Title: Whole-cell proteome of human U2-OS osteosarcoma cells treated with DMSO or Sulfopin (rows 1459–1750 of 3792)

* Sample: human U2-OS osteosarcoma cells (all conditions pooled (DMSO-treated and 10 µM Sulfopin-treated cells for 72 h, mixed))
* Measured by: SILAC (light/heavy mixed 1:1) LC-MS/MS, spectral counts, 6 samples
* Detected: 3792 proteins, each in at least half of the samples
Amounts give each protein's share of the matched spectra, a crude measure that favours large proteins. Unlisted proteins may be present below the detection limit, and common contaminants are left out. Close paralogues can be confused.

General transcription factor 3C polypeptide 1 (GTF3C1): 0.015%; Atlastin-2 (ATL2/ATL1): 0.014%; Kinetochore protein Nuf2 (NUF2): 0.014%; Small ribosomal subunit protein mS29 (DAP3): 0.014%; Rac GTPase-activating protein 1 (RACGAP1): 0.014%; Actin-related protein 2/3 complex subunit 3 (ARPC3): 0.014%; Transmembrane emp24 domain-containing protein 4 (TMED4): 0.014%; Pre-mRNA-splicing factor ATP-dependent RNA helicase PRP16 (DHX38): 0.014%; Dynein light chain 2, cytoplasmic (DYNLL2): 0.014%; Dedicator of cytokinesis protein 7 (DOCK7): 0.014%; Procollagen-lysine,2-oxoglutarate 5-dioxygenase 1 (PLOD1): 0.014%; CD59 glycoprotein (CD59): 0.014%; Calcium homeostasis endoplasmic reticulum protein (CHERP): 0.014%; Lysine-specific demethylase 2A (KDM2A): 0.014%; Ras GTPase-activating-like protein IQGAP3 (IQGAP3): 0.014%; C-type mannose receptor 2 (MRC2): 0.014%; Hexokinase-2 (HK2/HK3): 0.014%; Glypican-1 (GPC1): 0.014%; SNW domain-containing protein 1 (SNW1): 0.014%; Intermembrane lipid transfer protein VPS13C (VPS13C): 0.014%; Kalirin (KALRN/TRIO): 0.014%; Zinc finger CCCH domain-containing protein 15 (ZC3H15): 0.014%; Deoxynucleotidyltransferase terminal-interacting protein 2 (DNTTIP2): 0.014%; Putative phospholipase B-like 2 (PLBD2): 0.014%; Ribonucleoprotein PTB-binding 1 (RAVER1): 0.014%; Bcl-2-associated transcription factor 1 (BCLAF1): 0.014%.
Proteasome subunit beta type-6 (PSMB6): 0.014%; Protein scribble homolog (SCRIB): 0.014%; V-type proton ATPase subunit d 1 (ATP6V0D1): 0.014%; 4-trimethylaminobutyraldehyde dehydrogenase (ALDH9A1): 0.014%; F-actin-capping protein subunit alpha-2 (CAPZA2): 0.014%; Dystroglycan 1 (DAG1): 0.014%; Ras-related protein Rap-2b (RAP2B): 0.014%; Desmoglein-2 (DSG2): 0.014%; Protein furry homolog-like (FRYL): 0.014%; Microtubule-associated protein 1S (MAP1S): 0.014%; Hepatocyte growth factor-regulated tyrosine kinase substrate (HGS): 0.014%; Nucleolar protein 10 (NOL10): 0.014%; 60S ribosome subunit biogenesis protein NIP7 homolog (NIP7): 0.014%; FAS-associated factor 2 (FAF2): 0.014%; mRNA cap guanine-N(7) methyltransferase (RNMT): 0.014%; ADP-ribosylhydrolase ARH3 (ADPRS): 0.014%; Serine/threonine-protein phosphatase 4 regulatory subunit 1 (PPP4R1): 0.014%; Coronin-7 (CORO7): 0.014%; Coronin-1B (CORO1B): 0.014%; RNA-binding protein 28 (RBM28): 0.014%; V-type proton ATPase subunit E 1 (ATP6V1E1/ATP6V1E2): 0.014%; AT-rich interactive domain-containing protein 1A (ARID1A): 0.014%; Clathrin coat assembly protein AP180 (SNAP91/PICALM): 0.014%; Large ribosomal subunit protein uL1m (MRPL1): 0.014%; Glyoxalase domain-containing protein 4 (GLOD4): 0.014%; Embryonic polyadenylate-binding protein 2 (PABPN1L/PABPN1): 0.014%.
U4/U6 small nuclear ribonucleoprotein Prp3 (PRPF3): 0.014%; OCIA domain-containing protein 1 (OCIAD1): 0.014%; Medium-chain specific acyl-CoA dehydrogenase, mitochondrial (ACADM): 0.014%; Gamma-glutamylcyclotransferase (GGCT): 0.014%; Proteasome inhibitor PI31 subunit (PSMF1): 0.014%; Tyrosine-protein phosphatase non-receptor type 2 (PTPN2): 0.014%; U3 small nucleolar RNA-associated protein 15 homolog (UTP15): 0.014%; Crooked neck-like protein 1 (CRNKL1): 0.014%; Exosome complex component RRP4 (EXOSC2): 0.014%; Ubiquitin conjugation factor E4 B (UBE4B): 0.014%; ATP synthase peripheral stalk subunit d, mitochondrial (ATP5PD): 0.014%; Deoxycytidine kinase (DCK): 0.014%; Interferon-inducible double-stranded RNA-dependent protein kinase activator A (PRKRA): 0.014%; N-acylneuraminate cytidylyltransferase (CMAS): 0.014%; Pyridoxine-5'-phosphate oxidase (PNPO): 0.014%; 3-mercaptopyruvate sulfurtransferase (MPST): 0.014%; Eukaryotic translation elongation factor 1 epsilon-1 (EEF1E1): 0.014%; Tumor protein D52 (TPD52): 0.014%; Cyclin-dependent kinase 9 (CDK9/CDK15): 0.014%; CDGSH iron-sulfur domain-containing protein 2 (CISD2): 0.014%; Peptidyl-prolyl cis-trans isomerase FKBP10 (FKBP10): 0.014%; Signal recognition particle subunit SRP54 (SRP54): 0.014%; Large ribosomal subunit protein uL24 (RPL26/RPL26L1): 0.014%; LanC-like protein 2 (LANCL2): 0.014%; Testis-expressed protein 10 (TEX10): 0.014%; Dynactin subunit 4 (DCTN4): 0.014%.
Ester hydrolase C11orf54 (C11orf54): 0.013%; Phosphoribosyl pyrophosphate synthase-associated protein 1 (PRPSAP1): 0.013%; Torsin-1A-interacting protein 1 (TOR1AIP1): 0.013%; Fumarylacetoacetase (FAH): 0.013%; Transcription factor BTF3 homolog 4 (BTF3L4): 0.013%; U3 small nucleolar RNA-associated protein 25 homolog (UTP25): 0.013%; Testis-specific Y-encoded-like protein 5 (TSPYL5): 0.013%; Heme oxygenase 2 (HMOX2): 0.013%; CWF19-like protein 1 (CWF19L1): 0.013%; Leucine-rich repeat-containing protein 20 (LRRC20): 0.013%; ATP-binding cassette sub-family F member 3 (ABCF3): 0.013%; PDZ domain-containing protein GIPC1 (GIPC1): 0.013%; PRA1 family protein 3 (ARL6IP5): 0.013%; Adapter molecule crk (CRK): 0.013%; Ras suppressor protein 1 (RSU1): 0.013%; Transmembrane 9 superfamily member 3 (TM9SF3): 0.013%; Abl interactor 1 (ABI1): 0.013%; WASH complex subunit 5 (WASHC5): 0.013%; N(G),N(G)-dimethylarginine dimethylaminohydrolase 1 (DDAH1): 0.013%; Phosphomannomutase 2 (PMM2): 0.013%; Serine/threonine-protein phosphatase 4 catalytic subunit (PPP4C): 0.013%; Synaptopodin (SYNPO): 0.013%; Erlin-2 (ERLIN2): 0.013%; Inactive C-alpha-formylglycine-generating enzyme 2 (SUMF2): 0.013%; Vacuolar protein sorting-associated protein 45 (VPS45): 0.013%; Ubiquitin-fold modifier 1 (UFM1): 0.013%.
Leucine zipper transcription factor-like protein 1 (LZTFL1): 0.013%; Large ribosomal subunit protein uL13m (MRPL13): 0.013%; Ubiquitin-like modifier-activating enzyme ATG7 (ATG7): 0.013%; PEST proteolytic signal-containing nuclear protein (PCNP): 0.013%; Alpha- and gamma-adaptin-binding protein p34 (AAGAB): 0.013%; NAD(P)H-hydrate epimerase (NAXE): 0.013%; WD repeat and HMG-box DNA-binding protein 1 (WDHD1): 0.013%; Adenylate kinase isoenzyme 1 (AK1): 0.013%; RNA polymerase II-associated protein 3 (RPAP3): 0.013%; CAAX prenyl protease 1 homolog (ZMPSTE24): 0.013%; SRSF protein kinase 1 (SRPK1/SRPK3): 0.013%; Regulator of nonsense transcripts 2 (UPF2): 0.013%; Sequestosome-1 (SQSTM1): 0.013%; Protein kinase C and casein kinase substrate in neurons protein 2 (PACSIN2): 0.013%; BUB3-interacting and GLEBS motif-containing protein ZNF207 (ZNF207): 0.013%; Small ribosomal subunit protein mS27 (MRPS27): 0.013%; 5'-AMP-activated protein kinase subunit gamma-1 (PRKAG1): 0.013%; Zinc finger CCCH-type antiviral protein 1 (ZC3HAV1): 0.013%; Serine/arginine-rich splicing factor 5 (SRSF5): 0.013%; Acyl-protein thioesterase 2 (LYPLA2): 0.013%; BOS complex subunit NCLN (NCLN): 0.013%; Peroxisomal acyl-coenzyme A oxidase 1 (ACOX1): 0.013%; Rho guanine nucleotide exchange factor 2 (ARHGEF2): 0.013%; Annexin A3 (ANXA3): 0.013%; Dystonin (DST): 0.013%; Striatin (STRN): 0.013%.
Kinesin light chain 2 (KLC2): 0.013%; DNA mismatch repair protein Mlh1 (MLH1): 0.013%; Dimethyladenosine transferase (DIMT1): 0.013%; Coatomer subunit zeta-1 (COPZ1): 0.013%; Mitochondrial import inner membrane translocase subunit TIM50 (TIMM50): 0.013%; Estradiol 17-beta-dehydrogenase 11 (HSD17B11): 0.013%; U3 small nucleolar RNA-associated protein 14 homolog C (UTP14C/UTP14A): 0.013%; Nucleoredoxin (NXN): 0.013%; Pyrroline-5-carboxylate reductase 2 (PYCR2): 0.013%; Clathrin interactor 1 (CLINT1): 0.013%; Gamma-tubulin complex component 3 (TUBGCP3): 0.013%; Rap1 GTPase-GDP dissociation stimulator 1 (RAP1GDS1): 0.013%; ATP synthase F(0) complex subunit g, mitochondrial (ATP5MG): 0.013%; Replication protein A 14 kDa subunit (RPA3): 0.013%; Afadin (AFDN): 0.013%; RNA 3'-terminal phosphate cyclase-like protein (RCL1): 0.013%; Protein LZIC (LZIC): 0.013%; N-alpha-acetyltransferase 50 (NAA50): 0.013%; ERI1 exoribonuclease 3 (ERI3): 0.012%; 3-hydroxyisobutyryl-CoA hydrolase, mitochondrial (HIBCH): 0.012%; Liprin-beta-1 (PPFIBP1): 0.012%; Maleylacetoacetate isomerase (GSTZ1): 0.012%; Serine beta-lactamase-like protein LACTB, mitochondrial (LACTB): 0.012%; Splicing factor 3B subunit 4 (SF3B4): 0.012%; DnaJ homolog subfamily B member 4 (DNAJB4): 0.012%; Glutamate--cysteine ligase regulatory subunit (GCLM): 0.012%.
V-type proton ATPase subunit H (ATP6V1H): 0.012%; Transmembrane emp24 domain-containing protein 10 (TMED10): 0.012%; Nuclear pore complex protein Nup88 (NUP88): 0.012%; Rho-related GTP-binding protein RhoG (RHOG): 0.012%; Transmembrane emp24 domain-containing protein 7 (TMED7): 0.012%; GTPase NRas (NRAS): 0.012%; Phosducin-like protein 3 (PDCL3): 0.012%; Gamma-tubulin complex component 2 (TUBGCP2): 0.012%; Density-regulated protein (DENR): 0.012%; Small nuclear ribonucleoprotein E (SNRPE): 0.012%; Copine-1 (CPNE1): 0.012%; Neuroguidin (NGDN): 0.012%; Tripeptidyl-peptidase 1 (TPP1): 0.012%; Negative elongation factor C/D (NELFCD): 0.012%; RNA-binding protein 27 (RBM27): 0.012%; Aldehyde dehydrogenase, dimeric NADP-preferring (ALDH3A1/ALDH3B1/ALDH3B2/…): 0.012%; Dolichol-phosphate mannosyltransferase subunit 1 (DPM1): 0.012%; Anaphase-promoting complex subunit 7 (ANAPC7): 0.012%; Pseudouridylate synthase 1 homolog (PUS1): 0.012%; Leucine-rich repeat flightless-interacting protein 1 (LRRFIP1): 0.012%; Ribose-5-phosphate isomerase (RPIA): 0.012%; Vacuolar protein sorting-associated protein VTA1 homolog (VTA1): 0.012%; MOB kinase activator 1B (MOB1B/MOB1A): 0.012%; Phosphoacetylglucosamine mutase (PGM3): 0.012%; Nucleolar complex protein 4 homolog (NOC4L): 0.012%; Cytoplasmic FMR1-interacting protein 2 (CYFIP2): 0.012%.
Programmed cell death protein 6 (PDCD6): 0.012%; Phosphorylated adapter RNA export protein (PHAX): 0.012%; Kanadaptin (SLC4A1AP): 0.012%; General transcription factor 3C polypeptide 4 (GTF3C4): 0.012%; Prostaglandin E synthase 2 (PTGES2): 0.012%; Zinc finger CCCH domain-containing protein 14 (ZC3H14): 0.012%; Serine/threonine-protein kinase N2 (PKN2): 0.012%; Ubiquilin-4 (UBQLN4): 0.012%; Chromobox protein homolog 5 (CBX5): 0.012%; SWI/SNF-related matrix-associated actin-dependent regulator of chromatin subfamily A containing DEAD/H box 1 (SMARCAD1): 0.012%; Superoxide dismutase [Mn], mitochondrial (SOD2): 0.012%; Annexin A8 (ANXA8/ANXA8L1): 0.012%; Elongin-B (ELOB): 0.012%; Ubiquitin carboxyl-terminal hydrolase 47 (USP47): 0.012%; LIM and cysteine-rich domains protein 1 (LMCD1): 0.012%; Cytochrome b-c1 complex subunit 9 (UQCR10): 0.012%; Midasin (MDN1): 0.012%; Jupiter microtubule associated homolog 1 (JPT1): 0.012%; DnaJ homolog subfamily C member 2 (DNAJC2): 0.012%; Protein phosphatase 1 regulatory subunit 12A (PPP1R12A): 0.012%; Long-chain-fatty-acid--CoA ligase 1 (ACSL1): 0.012%; FAST kinase domain-containing protein 4 (TBRG4): 0.012%; Serine/threonine-protein kinase VRK1 (VRK1): 0.012%; Lysosome-associated membrane glycoprotein 2 (LAMP2): 0.012%; NudC domain-containing protein 3 (NUDCD3): 0.012%; Protein farnesyltransferase/geranylgeranyltransferase type-1 subunit alpha (FNTA): 0.012%.
Large ribosomal subunit protein mL44 (MRPL44): 0.012%; U3 small nucleolar RNA-associated protein 4 homolog (UTP4): 0.012%; DNA replication complex GINS protein PSF3 (GINS3): 0.012%; Secretory carrier-associated membrane protein 3 (SCAMP3): 0.012%; Protein SAAL1 (SAAL1): 0.012%; GRB10-interacting GYF protein 2 (GIGYF2): 0.012%; Centromere protein F (CENPF): 0.012%; Enolase-phosphatase E1 (ENOPH1): 0.012%; Ras-related protein Ral-A (RALA): 0.012%; Apolipoprotein L2 (APOL2): 0.012%; General transcription factor 3C polypeptide 3 (GTF3C3): 0.012%; Cullin-5 (CUL5): 0.012%; Guanine nucleotide-binding protein subunit alpha-13 (GNA13): 0.012%; Platelet-activating factor acetylhydrolase IB subunit alpha2 (PAFAH1B2): 0.012%; Adenylate kinase 4, mitochondrial (AK4): 0.012%; Cadherin-2 (CDH2/CDH4): 0.012%; Protein CMSS1 (CMSS1): 0.012%; Clusterin (CLU): 0.012%; Chromosome alignment-maintaining phosphoprotein 1 (CHAMP1): 0.012%; Ubiquitin-like-conjugating enzyme ATG3 (ATG3): 0.012%; UPF0696 protein C11orf68 (C11orf68): 0.011%; Transforming acidic coiled-coil-containing protein 3 (TACC3): 0.011%; Vacuolar protein sorting-associated protein 29 (VPS29): 0.011%; HLA class I histocompatibility antigen, B alpha chain (HLA-B/HLA-E): 0.011%; Probable ATP-dependent RNA helicase DDX52 (DDX52): 0.011%; Emerin (EMD): 0.011%.
ATP-binding cassette sub-family F member 2 (ABCF2): 0.011%; Poly [ADP-ribose] polymerase 2 (PARP2): 0.011%; U3 small nucleolar ribonucleoprotein protein MPP10 (MPHOSPH10): 0.011%; CDGSH iron-sulfur domain-containing protein 1 (CISD1): 0.011%; DNA-directed RNA polymerases I and III subunit RPAC1 (POLR1C): 0.011%; DNA dC->dU-editing enzyme APOBEC-3C (APOBEC3C): 0.011%; Dynamin-1 (DNM1): 0.011%; Ribosome production factor 2 homolog (RPF2): 0.011%; Exosome complex component RRP41 (EXOSC4): 0.011%; Focal adhesion kinase 1 (PTK2): 0.011%; DDB1- and CUL4-associated factor 1 (DCAF1): 0.011%; Lysine-specific histone demethylase 1A (KDM1A): 0.011%; Large ribosomal subunit protein eL33 (RPL35A): 0.011%; Inverted formin-2 (INF2): 0.011%; Elongation factor-like GTPase 1 (EFL1): 0.011%; BH3-interacting domain death agonist (BID): 0.011%; Myosin-14 (MYH14): 0.011%; Hydroxysteroid dehydrogenase-like protein 2 (HSDL2): 0.011%; Leucine-rich repeat-containing protein 7 (LRRC7/ERBIN): 0.011%; Guanine nucleotide-binding protein G(o) subunit alpha (GNAO1): 0.011%; Golgi resident protein GCP60 (ACBD3): 0.011%; Serine hydroxymethyltransferase, cytosolic (SHMT1): 0.011%; ATPase family gene 2 protein homolog A (AFG2A): 0.011%; Mitochondrial fission 1 protein (FIS1): 0.011%; Synaptic vesicle membrane protein VAT-1 homolog-like (VAT1L): 0.011%; Unconventional myosin-XVIIIa (MYO18A): 0.011%.
V-type proton ATPase subunit D (ATP6V1D): 0.011%; Small ribosomal subunit protein mS35 (MRPS35): 0.011%; Serine/threonine-protein phosphatase PP1-beta catalytic subunit (PPP1CB): 0.011%; Small ribosomal subunit protein uS5m (MRPS5): 0.011%; DNA-directed RNA polymerases I, II, and III subunit RPABC1 (POLR2E): 0.011%; Large ribosomal subunit protein P1 (RPLP1): 0.011%; Cleavage and polyadenylation specificity factor subunit 7 (CPSF7): 0.011%; Protein NOXP20 (FAM114A1): 0.011%; Origin recognition complex subunit 4 (ORC4): 0.011%; Mismatch repair endonuclease PMS2 (PMS2): 0.011%; Small ribosomal subunit protein uS2m (MRPS2): 0.011%; Synaptojanin-2-binding protein (SYNJ2BP): 0.011%; cAMP-dependent protein kinase type I-alpha regulatory subunit (PRKAR1A/PRKAR1B): 0.011%; Parafibromin (CDC73): 0.011%; Pseudouridylate synthase 7 homolog (PUS7): 0.011%; Perilipin-2 (PLIN2): 0.011%; Deoxynucleoside triphosphate triphosphohydrolase SAMHD1 (SAMHD1): 0.011%; Nucleolar protein 11 (NOL11): 0.011%; Guanine nucleotide-binding protein G(i) subunit alpha-3 (GNAI3): 0.011%; S-phase kinase-associated protein 1 (SKP1): 0.011%; Carbonic anhydrase 2 (CA2): 0.011%; Negative elongation factor E (NELFE): 0.011%; NHL repeat-containing protein 2 (NHLRC2): 0.011%; Glycogen debranching enzyme (AGL): 0.011%; Coiled-coil domain-containing protein 22 (CCDC22): 0.011%; Acyl-protein thioesterase 1 (LYPLA1): 0.011%.
Zinc finger protein ZPR1 (ZPR1): 0.011%; Small ribosomal subunit protein mS25 (MRPS25): 0.011%; Succinate dehydrogenase [ubiquinone] iron-sulfur subunit, mitochondrial (SDHB): 0.011%; Notchless protein homolog 1 (NLE1): 0.011%; Histone H3-7 (H3-7): 0.011%; Deoxyribonuclease TATDN1 (TATDN1): 0.011%.